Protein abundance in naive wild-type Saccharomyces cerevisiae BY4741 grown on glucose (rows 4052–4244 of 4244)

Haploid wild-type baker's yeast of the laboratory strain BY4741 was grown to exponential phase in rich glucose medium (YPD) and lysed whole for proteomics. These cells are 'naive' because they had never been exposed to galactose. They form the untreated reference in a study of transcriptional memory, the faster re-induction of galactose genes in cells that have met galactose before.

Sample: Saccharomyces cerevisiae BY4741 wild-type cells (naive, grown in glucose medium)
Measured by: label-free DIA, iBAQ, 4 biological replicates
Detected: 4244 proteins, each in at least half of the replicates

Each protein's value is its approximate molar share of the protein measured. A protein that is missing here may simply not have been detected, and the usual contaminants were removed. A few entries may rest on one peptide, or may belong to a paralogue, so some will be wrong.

Rank,Gene name,Protein name,Amount (ppm),Detected in
4052,AKR2,Probable palmitoyltransferase AKR2,0.17,4/4
4053,TOS4,Protein TOS4,0.17,4/4
4054,SAW1,Single-strand annealing weakened protein 1,0.17,4/4
4055,PEX29,Peroxisomal membrane protein PEX29,0.16,4/4
4056,YDR444W,Putative lipase YDR444W,0.16,4/4
4057,TY2B-OR1,Transposon Ty2-OR1 Gag-Pol polyprotein,0.16,4/4
4058,STU1,Protein STU1,0.16,4/4
4059,YNL193W,Uncharacterized protein YNL193W,0.16,4/4
4060,YGL117W,Uncharacterized protein YGL117W,0.16,4/4
4061,ARO80,Transcriptional activator ARO80,0.16,4/4
4062,FRE8,Probable ferric reductase transmembrane component 8,0.15,4/4
4063,RTS3,Protein phosphatase type 2A regulatory subunit RTS3,0.15,3/4
4064,USB1,U6 snRNA phosphodiesterase 1,0.15,4/4
4065,HSL1,Probable serine/threonine-protein kinase HSL1,0.15,4/4
4066,YNL165W,Uncharacterized protein YNL165W,0.15,4/4
4067,MIL1,Probable lipase MIL1,0.15,4/4
4068,CTF19,Inner kinetochore subunit CTF19,0.15,4/4
4069,SLX5,E3 ubiquitin-protein ligase complex SLX5-SLX8 subunit SLX5,0.15,4/4
4070,PFA3,Palmitoyltransferase PFA3,0.15,4/4
4071,GCR1,Glycolytic genes transcriptional activator GCR1,0.15,4/4
4072,MRX6,MIOREX complex component 6,0.14,4/4
4073,RRM3,ATP-dependent DNA helicase RRM3,0.14,4/4
4074,LST4,Protein LST4,0.14,4/4
4075,NTH2,Probable trehalase,0.14,4/4
4076,RRG7,"Required for respiratory growth protein 7, mitochondrial",0.14,4/4
4077,RAD26,DNA repair and recombination protein RAD26,0.14,4/4
4078,YJR098C,Uncharacterized protein YJR098C,0.14,4/4
4079,PAC1,Nuclear distribution protein PAC1,0.14,4/4
4080,SHY1,Cytochrome oxidase assembly protein SHY1,0.13,4/4
4081,YPL150W,Putative serine/threonine-protein kinase YPL150W,0.13,4/4
4082,HXT7,High-affinity hexose transporter HXT7,0.13,4/4
4083,TEL1,Serine/threonine-protein kinase TEL1,0.13,4/4
4084,CTF13,Centromere DNA-binding protein complex CBF3 subunit C,0.13,4/4
4085,BOP3,Protein BOP3,0.13,3/4
4086,SAP4,SIT4-associating protein SAP4,0.13,4/4
4087,AIM23,"Altered inheritance of mitochondria protein 23, mitochondrial",0.12,4/4
4088,ATG5,Autophagy protein 5,0.12,4/4
4089,MSF1,"Phenylalanine--tRNA ligase, mitochondrial",0.12,4/4
4090,ELM1,Serine/threonine-protein kinase ELM1,0.12,4/4
4091,AAD16,Putative aryl-alcohol dehydrogenase AAD16,0.12,3/4
4092,DDC1,DNA damage checkpoint protein 1,0.12,3/4
4093,ATG17,Autophagy-related protein 17,0.12,4/4
4094,FUN26,Nucleoside transporter FUN26,0.12,4/4
4095,ARG2,"Amino-acid acetyltransferase, mitochondrial",0.12,4/4
4096,RAD30,DNA polymerase eta,0.12,4/4
4097,MPS2,Monopolar spindle protein 2,0.12,4/4
4098,FIN1,Filament protein FIN1,0.12,4/4
4099,BSD2,Metal homeostatis protein BSD2,0.12,4/4
4100,UPS1,"Protein UPS1, mitochondrial",0.12,4/4
4101,DCK1,DOCK-like protein 1,0.12,4/4
4102,ITR1,Myo-inositol transporter 1,0.11,4/4
4103,GAS2,"1,3-beta-glucanosyltransferase GAS2",0.11,4/4
4104,FEN2,Pantothenate transporter FEN2,0.1,4/4
4105,HEM25,Mitochondrial glycine transporter,0.1,4/4
4106,AEP3,ATPase expression protein 3,0.1,4/4
4107,DIE2,"Dol-P-Glc:Glc(2)Man(9)GlcNAc(2)-PP-Dol alpha-1,2-glucosyltransferase",0.1,4/4
4108,ECM30,Protein ECM30,0.099,4/4
4109,NTO1,NuA3 HAT complex component NTO1,0.098,4/4
4110,HOF1,Cytokinesis protein 2,0.095,3/4
4111,CIN1,Chromosome instability protein 1,0.095,4/4
4112,DLT1,Defect at low temperature protein 1,0.093,4/4
4113,SIA1,Protein SIA1,0.093,4/4
4114,RAD1,DNA repair protein RAD1,0.092,4/4
4115,REV1,DNA repair protein REV1,0.091,4/4
4116,SAL1,Truncated non-functional calcium-binding mitochondrial carrier SAL1-1,0.09,4/4
4117,YLR177W,Uncharacterized protein YLR177W,0.09,4/4
4118,COX11,"Cytochrome c oxidase assembly protein COX11, mitochondrial",0.089,4/4
4119,GPR1,G protein-coupled receptor GPR1,0.088,4/4
4120,MSN4,Zinc finger protein MSN4,0.087,4/4
4121,LIN1,Protein LIN1,0.085,4/4
4122,PHR1,"Deoxyribodipyrimidine photo-lyase, mitochondrial",0.084,4/4
4123,MRX3,MIOREX complex component 3,0.083,4/4
4124,BET5,Trafficking protein particle complex subunit BET5,0.081,2/4
4125,PGS1,CDP-diacylglycerol--glycerol-3-phosphate 3-phosphatidyltransferase,0.081,4/4
4126,PSD2,Phosphatidylserine decarboxylase proenzyme 2,0.081,4/4
4127,BRR1,Pre-mRNA-splicing factor BRR1,0.081,3/4
4128,APN2,DNA-(apurinic or apyrimidinic site) endonuclease 2,0.08,4/4
4129,PTR3,SPS-sensor component PTR3,0.079,4/4
4130,TAX4,Protein TAX4,0.077,4/4
4131,YKL222C,Uncharacterized transcriptional regulatory protein YKL222C,0.076,4/4
4132,YPR003C,Putative sulfate transporter YPR003C,0.074,4/4
4133,CHL1,ATP-dependent DNA helicase CHL1,0.074,4/4
4134,IRS4,Increased rDNA silencing protein 4,0.073,2/4
4135,PPS1,Dual specificity protein phosphatase PPS1,0.072,4/4
4136,ULP2,Ubiquitin-like-specific protease 2,0.072,4/4
4137,APC1,Anaphase-promoting complex subunit 1,0.07,4/4
4138,ATH1,Periplasmic acid trehalase ATH1,0.068,4/4
4139,SPT23,Protein SPT23,0.068,4/4
4140,YJL070C,Inactive deaminase YJL070C,0.067,4/4
4141,YLR149C,Uncharacterized protein YLR149C,0.067,3/4
4142,HAP5,Transcriptional activator HAP5,0.065,2/4
4143,SIP3,Membrane-anchored lipid-binding protein SIP3,0.064,4/4
4144,APP1,Phosphatidate phosphatase APP1,0.063,3/4
4145,MRX1,MIOREX complex component 1,0.063,4/4
4146,YDR249C,Uncharacterized protein YDR249C,0.062,4/4
4147,GPB2,Guanine nucleotide-binding protein subunit beta 2,0.061,4/4
4148,TDP1,Tyrosyl-DNA phosphodiesterase 1,0.06,3/4
4149,ETP1,RING finger protein ETP1,0.059,4/4
4150,GIP2,GLC7-interacting protein 2,0.058,2/4
4151,MAK32,Protein MAK32,0.057,4/4
4152,UBA3,NEDD8-activating enzyme E1 catalytic subunit,0.057,4/4
4153,CDH1,APC/C activator protein CDH1,0.056,4/4
4154,SDH6,"Succinate dehydrogenase assembly factor 1, mitochondrial",0.056,4/4
4155,YOR296W,Uncharacterized protein YOR296W,0.055,4/4
4156,ESL1,EST/SMG-like protein 1,0.054,4/4
4157,RAD4,DNA repair protein RAD4,0.052,4/4
4158,HFA1,"Acetyl-CoA carboxylase, mitochondrial",0.052,4/4
4159,MRS3,Mitochondrial RNA-splicing protein MRS3,0.051,2/4
4160,SPT10,Protein SPT10,0.051,3/4
4161,DGR2,2-deoxy-glucose resistant protein 2,0.051,2/4
4162,BPH1,Beige protein homolog 1,0.051,4/4
4163,SGS1,ATP-dependent helicase SGS1,0.05,4/4
4164,APC2,Anaphase-promoting complex subunit 2,0.05,4/4
4165,NAT4,N-alpha-acetyltransferase 40,0.049,2/4
4166,BNA2,"Indoleamine 2,3-dioxygenase",0.048,2/4
4167,LAS21,GPI ethanolamine phosphate transferase 2,0.048,4/4
4168,MID1,Stretch-activated cation channel MID1,0.046,2/4
4169,MTQ1,Mitochondrial MRF1 N(5)-glutamine methyltransferase MTQ1,0.045,4/4
4170,TSC11,Target of rapamycin complex 2 subunit TSC11,0.043,4/4
4171,YIL055C,Uncharacterized protein YIL055C,0.043,3/4
4172,ECM5,Protein ECM5,0.041,4/4
4173,SLP1,Uncharacterized protein SLP1,0.04,4/4
4174,MDM30,Mitochondrial distribution and morphology protein 30,0.039,4/4
4175,CYC2,Cytochrome c mitochondrial import factor CYC2,0.039,4/4
4176,YJL016W,Uncharacterized protein YJL016W,0.039,4/4
4177,IKS1,Probable serine/threonine-protein kinase IKS1,0.038,3/4
4178,ITT1,E3 ubiquitin-protein ligase ITT1,0.037,4/4
4179,PMS1,DNA mismatch repair protein PMS1,0.036,4/4
4180,PEP7,Vacuolar segregation protein PEP7,0.036,3/4
4181,BUD9,Bud site selection protein 9,0.035,4/4
4182,PUT1,"Proline dehydrogenase, mitochondrial",0.034,4/4
4183,SIP4,Protein SIP4,0.033,4/4
4184,STB6,Protein STB6,0.033,4/4
4185,YOL075C,Uncharacterized ABC transporter ATP-binding protein/permease YOL075C,0.032,4/4
4186,PHD1,Putative transcription factor PHD1,0.032,4/4
4187,BST1,GPI inositol-deacylase,0.031,3/4
4188,DPB11,DNA replication regulator DPB11,0.03,3/4
4189,UBP11,Ubiquitin carboxyl-terminal hydrolase 11,0.029,2/4
4190,HES1,Oxysterol-binding protein homolog 5,0.029,4/4
4191,PSY3,Platinum sensitivity protein 3,0.029,4/4
4192,RMD6,Sporulation protein RMD6,0.028,4/4
4193,BMT2,25S rRNA (adenine(2142)-N(1))-methyltransferase,0.027,3/4
4194,YJL206C,Putative transcriptional regulatory protein YJL206C,0.027,3/4
4195,ZRG8,Zinc-regulated protein 8,0.027,3/4
4196,TUS1,Rho1 guanine nucleotide exchange factor TUS1,0.027,4/4
4197,YDL199C,Putative metabolite transport protein YDL199C,0.026,4/4
4198,PEX28,Peroxisomal membrane protein PEX28,0.026,4/4
4199,RAD17,DNA damage checkpoint control protein RAD17,0.026,2/4
4200,MPA43,Protein MPA43,0.026,4/4
4201,YML020W,Uncharacterized protein YML020W,0.026,4/4
4202,YMR1,Phosphoinositide 3-phosphatase,0.025,4/4
4203,LIF1,Non-homologous end-joining factor LIF1,0.024,2/4
4204,SLD3,DNA replication regulator SLD3,0.024,4/4
4205,VPS38,Vacuolar protein sorting-associated protein 38,0.023,4/4
4206,SBE2,Protein SBE2,0.021,3/4
4207,YNL194C,Uncharacterized plasma membrane protein YNL194C,0.02,2/4
4208,CBS2,Cytochrome B translational activator CBS2,0.019,4/4
4209,YEL1,Guanine-nucleotide exchange factor YEL1,0.019,4/4
4210,ATP25,"ATPase synthesis protein 25, mitochondrial",0.018,3/4
4211,PET309,Mitochondrial COX1 translation regulator PET309,0.018,3/4
4212,CCM1,Mitochondrial 15S rRNA processing factor CCM1,0.016,4/4
4213,SPG5,Stationary phase protein 5,0.015,3/4
4214,TKL2,Transketolase 2,0.015,2/4
4215,RSF2,Respiration factor 2,0.014,4/4
4216,ATG32,Autophagy-related protein 32,0.014,4/4
4217,BNR1,BNI1-related protein 1,0.014,4/4
4218,MEC1,Serine/threonine-protein kinase MEC1,0.013,4/4
4219,HMS2,Probable transcription factor HMS2,0.012,4/4
4220,AMN1,Antagonist of mitotic exit network protein 1,0.012,4/4
4221,KEL2,Kelch repeat-containing protein 2,0.01,2/4
4222,ULA1,NEDD8-activating enzyme E1 regulatory subunit,0.01,2/4
4223,DSS1,"Exoribonuclease II, mitochondrial",0.0089,3/4
4224,OAF3,Oleate activated transcription factor 3,0.0088,4/4
4225,EXO5,"Exonuclease V, mitochondrial",0.0083,3/4
4226,SRB8,Mediator of RNA polymerase II transcription subunit 12,0.0077,4/4
4227,CDC13,Cell division control protein 13,0.0069,3/4
4228,JHD2,Histone demethylase JHD2,0.0068,4/4
4229,CCE1,"Cruciform cutting endonuclease 1, mitochondrial",0.0062,2/4
4230,HRT3,F-box protein HRT3,0.0061,3/4
4231,GND2,"6-phosphogluconate dehydrogenase, decarboxylating 2",0.006,2/4
4232,RAD61,Protein RAD61,0.006,4/4
4233,AEP1,"ATPase expression protein 1, mitochondrial",0.0055,4/4
4234,CTM1,Cytochrome c lysine N-methyltransferase 1,0.0054,2/4
4235,FIR1,Factor interacting with REF2,0.0036,3/4
4236,AFI1,ARF3-interacting protein 1,0.0035,4/4
4237,UIP4,ULP1-interacting protein 4,0.0035,2/4
4238,DCN1,Defective in cullin neddylation protein 1,0.0033,2/4
4239,HEL1,E3 ubiquitin-protein ligase HEL1,0.003,2/4
4240,SEF1,Putative transcription factor SEF1,0.0028,2/4
4241,MNN4,Mannosyltransferase regulator 4,0.0026,4/4
4242,SNO1,Pyridoxal 5'-phosphate synthase subunit SNO1,0.0014,3/4
4243,YPL109C,"ABC1 family protein YPL109C, mitochondrial",0.0014,2/4
4244,ALK2,Serine/threonine-protein kinase Haspin homolog ALK2,0.0013,2/4